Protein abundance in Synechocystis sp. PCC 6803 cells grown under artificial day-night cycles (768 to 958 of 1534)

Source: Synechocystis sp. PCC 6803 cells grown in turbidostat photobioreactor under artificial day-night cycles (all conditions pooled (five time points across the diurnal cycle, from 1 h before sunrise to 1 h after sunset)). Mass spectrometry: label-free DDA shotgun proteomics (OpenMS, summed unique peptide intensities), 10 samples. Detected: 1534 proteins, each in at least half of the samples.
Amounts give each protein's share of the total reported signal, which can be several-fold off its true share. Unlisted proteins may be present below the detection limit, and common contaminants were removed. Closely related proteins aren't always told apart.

gyrB – DNA gyrase subunit B; 110 ppm
slr1610 – Slr1610 protein; 110 ppm
purQ – Phosphoribosylformylglycinamidine synthase subunit PurQ; 110 ppm
sll1315 – Sll1315 protein; 110 ppm
sll1514; 110 ppm
uvrA – UvrABC system protein A; 100 ppm
sll5034 – Sll5034 protein; 100 ppm
sll1866 – L-threonylcarbamoyladenylate synthase; 100 ppm
sll1979 – Sll1979 protein; 100 ppm
slr0503 – Ycf66-like protein; 100 ppm
speA2 – Biosynthetic arginine decarboxylase 2; 100 ppm
slr2048 – Slr2048 protein; 100 ppm
sll0148 – Sll0148 protein; 100 ppm
ndhK1 – NAD(P)H-quinone oxidoreductase subunit K 1; 100 ppm
pyrF – Orotidine 5'-phosphate decarboxylase; 100 ppm
slr1101 – Universal stress protein Slr1101; 100 ppm
sll0033 – prolycopene isomerase; 100 ppm
rimO – Ribosomal protein uS12 methylthiotransferase RimO; 100 ppm
slr1166 – Slr1166 protein; 100 ppm
phaE – Poly(3-hydroxyalkanoate) polymerase subunit PhaE; 100 ppm
yidC – Membrane protein insertase YidC; 100 ppm
slr1194 – Slr1194 protein; 100 ppm
glmU – Bifunctional protein GlmU; 100 ppm
slr0863 – Metalloprotease slr0863; 100 ppm
kaiA – Circadian clock oscillator protein KaiA; 100 ppm
folB – Probable dihydroneopterin aldolase; 100 ppm
slr1537 – Slr1537 protein; 99 ppm
sll1223; 99 ppm
argF – Ornithine carbamoyltransferase; 99 ppm
sll0002; 99 ppm
slr1533 – Slr1533 protein; 98 ppm
slr1438 – Slr1438 protein; 98 ppm
slr1982 – CheY subfamily; 98 ppm
slr1331; 98 ppm
ssr2554 – Ssr2554 protein; 97 ppm
slr0818 – Slr0818 protein; 97 ppm
slr0689 – Slr0689 protein; 97 ppm
carA – Carbamoyl phosphate synthase small chain; 97 ppm
sll0023 – Sll0023 protein; 97 ppm
slr0709 – RutC family protein slr0709; 97 ppm
chlD – Magnesium-chelatase subunit ChlD; 96 ppm
trpS – Tryptophan--tRNA ligase; 96 ppm
slr0607 – Slr0607 protein; 96 ppm
slr0637 – Slr0637 protein; 96 ppm
ssr1853 – Ssr1853 protein; 96 ppm
ssr6048 – Ssr6048 protein; 95 ppm
hemA – Glutamyl-tRNA reductase; 95 ppm
rpsP – Small ribosomal subunit protein bS16; 95 ppm
slr1565 – Uncharacterized protein slr1565; 95 ppm
sll1693 – Sll1693 protein; 95 ppm
sll0414 – Sll0414 protein; 94 ppm
slr0362 – Slr0362 protein; 94 ppm
slr1693 – PatA subfamily; 94 ppm
kaiB1 – Circadian clock oscillator protein KaiB1; 94 ppm
ssl3451 – Ssl3451 protein; 94 ppm
sll0169 – Sll0169 protein; 94 ppm
slr0930 – Slr0930 protein; 93 ppm
sll1239 – Sll1239 protein; 93 ppm
dfa1 – Diflavin flavoprotein A 1; 93 ppm
slr0006 – L-threonylcarbamoyladenylate synthase; 93 ppm
accA – Acetyl-coenzyme A carboxylase carboxyl transferase subunit alpha; 93 ppm
ssb – Single-stranded DNA-binding protein 1; 93 ppm
clpX – ATP-dependent Clp protease ATP-binding subunit ClpX; 93 ppm
sll1667; 92 ppm
sll0982 – Uncharacterized thylakoid-associated protein sll0982; 92 ppm
nrdA – Ribonucleoside-diphosphate reductase subunit alpha; 92 ppm
ndbB – Demethylphylloquinone reductase NdbB; 91 ppm
glk – Glucokinase; 91 ppm
anmK – Anhydro-N-acetylmuramic acid kinase; 91 ppm
sll1023; 91 ppm
sll1127; 91 ppm
slr0237; 90 ppm
sll1308 – Sll1308 protein; 90 ppm
slr1881; 90 ppm
slr1508 – Slr1508 protein; 90 ppm
nadK2 – NAD kinase 2; 90 ppm
sll1640 – Sll1640 protein; 90 ppm
sll1388 – Universal stress protein Sll1388; 89 ppm
sll0588 – Sll0588 protein; 89 ppm
sll5048 – Sll5048 protein; 89 ppm
pcyA – Phycocyanobilin:ferredoxin oxidoreductase; 88 ppm
ssr1600 – Ssr1600 protein; 88 ppm
pfkA1 – ATP-dependent 6-phosphofructokinase 1; 88 ppm
sll1151 – Sll1151 protein; 88 ppm
thiO/thiG – Bifunctional protein ThiO/ThiG; 87 ppm
accD – Acetyl-coenzyme A carboxylase carboxyl transferase subunit beta; 87 ppm
sll0016; 87 ppm
slr1933; 86 ppm
slr0326 – Slr0326 protein; 86 ppm
sll0404; 86 ppm
bioB – Biotin synthase; 86 ppm
slr0651 – Slr0651 protein; 86 ppm
pyrC' – Probable dihydroorotase-like protein; 86 ppm
sll0069 – Sll0069 protein; 84 ppm
sll0931 – Sll0931 protein; 84 ppm
slr1063 – Slr1063 protein; 84 ppm
sll0886 – Sll0886 protein; 84 ppm
slr0769 – Slr0769 protein; 83 ppm
slr0586 – Slr0586 protein; 83 ppm
slr1915 – Slr1915 protein; 82 ppm
slr0825 – Slr0825 protein; 82 ppm
slr1216; 82 ppm
asnS – Asparagine--tRNA ligase; 81 ppm
sll1546; 81 ppm
slr1234 – Uncharacterized HIT-like protein slr1234; 81 ppm
slr6096 – Slr6096 protein; 81 ppm
murC – UDP-N-acetylmuramate--L-alanine ligase; 81 ppm
slr1102 – Slr1102 protein; 81 ppm
slr1931 – Slr1931 protein; 80 ppm
sll1049 – Sll1049 protein; 80 ppm
sll0493 – Sll0493 protein; 80 ppm
slr0782 – L-amino acid dehydrogenase; 80 ppm
sll0207; 80 ppm
sll1268 – Sll1268 protein; 80 ppm
sll1003 – histidine kinase; 79 ppm
slr2032; 79 ppm
sll0752 – Sll0752 protein; 79 ppm
slr1106; 78 ppm
slr1983 – histidine kinase; 78 ppm
sll2009 – Processing protease; 78 ppm
sll1682 – Alanine dehydrogenase; 78 ppm
slr1877; 78 ppm
slr1562 – Probable glutaredoxin slr1562; 77 ppm
sll0162 – Sll0162 protein; 77 ppm
thrB – Homoserine kinase; 76 ppm
sll1555 – histidine kinase; 76 ppm
sll1495 – Sll1495 protein; 76 ppm
slr0658 – Slr0658 protein; 76 ppm
sll0854 – Sll0854 protein; 76 ppm
slr0985; 76 ppm
slr2131 – Cation or drug efflux system protein; 76 ppm
bioD – ATP-dependent dethiobiotin synthetase BioD; 75 ppm
slr0719 – Slr0719 protein; 75 ppm
slr0280 – Slr0280 protein; 75 ppm
obg – GTPase Obg; 75 ppm
thf1 – Protein Thf1; 75 ppm
bioU – (S)-8-amino-7-oxononanoate synthase BioU; 74 ppm
slr7012 – Slr7012 protein; 74 ppm
panC/cmk – Bifunctional pantoate ligase/cytidylate kinase; 74 ppm
slr1648 – Slr1648 protein; 74 ppm
slr0697 – Slr0697 protein; 74 ppm
ribH – 6,7-dimethyl-8-ribityllumazine synthase; 73 ppm
sll0873 – Carboxyaminopropylagmatine decarboxylase; 73 ppm
sll0524 – Sll0524 protein; 73 ppm
sll1118 – UPF0145 protein sll118; 73 ppm
slr1236 – Slr1236 protein; 73 ppm
slr1150 – Slr1150 protein; 73 ppm
sll0756 – Sll0756 protein; 72 ppm
sll0630 – Sll0630 protein; 72 ppm
ssr1765 – UPF0150 protein ssr1765; 72 ppm
deoC – Deoxyribose-phosphate aldolase; 72 ppm
slr0105 – Slr0105 protein; 72 ppm
slr1972 – Uncharacterized PIN and TRAM-domain containing protein slr1972; 71 ppm
ssl1918 – Ssl1918 protein; 71 ppm
mscL – Large-conductance mechanosensitive channel; 71 ppm
sll0744 – Sll0744 protein; 71 ppm
sll1434; 70 ppm
slr0635 – Slr0635 protein; 70 ppm
sll0254 – Sll0254 protein; 70 ppm
sll1938 – Sll1938 protein; 69 ppm
ssl1533 – Ssl1533 protein; 69 ppm
sll0149 – Sll0149 protein; 69 ppm
slr0250 – Slr0250 protein; 69 ppm
slr1143 – Slr1143 protein; 69 ppm
sll1484; 68 ppm
slr1270 – Slr1270 protein; 68 ppm
sll0860 – Sll0860 protein; 68 ppm
sll0572 – Sll0572 protein; 68 ppm
sll0188 – Sll0188 protein; 68 ppm
hisI – Histidine biosynthesis bifunctional protein HisIE; 67 ppm
slr1742; 67 ppm
sll7085 – CRISPR type III-associated protein domain-containing protein; 67 ppm
gatC – Glutamyl-tRNA(Gln) amidotransferase subunit C; 67 ppm
sll0042; 66 ppm
sll0497 – Sll0497 protein; 66 ppm
slr1540 – UDP-glucose 4-epimerase; 66 ppm
sll1370; 66 ppm
psaK2 – Photosystem I reaction center subunit PsaK 2; 66 ppm
slr1196 – Slr1196 protein; 65 ppm
ndhF – NAD(P)H-quinone oxidoreductase chain 5; 65 ppm
minE – Putative cell division topological specificity factor; 65 ppm
ssr1114 – Ssr1114 protein; 65 ppm
mfd – Transcription-repair-coupling factor; 65 ppm
cpcE – Phycocyanobilin lyase subunit alpha; 64 ppm
slr1224; 64 ppm
sll1620 – Sll1620 protein; 64 ppm
ureG – Urease accessory protein UreG; 64 ppm
slr0427 – CinA-like protein; 64 ppm
ssl0294 – UPF0426 protein ssl0294; 64 ppm
slr5051 – Phosphomannomutase; 64 ppm
sll0415 – Uncharacterized ABC transporter ATP-binding protein sll0415; 63 ppm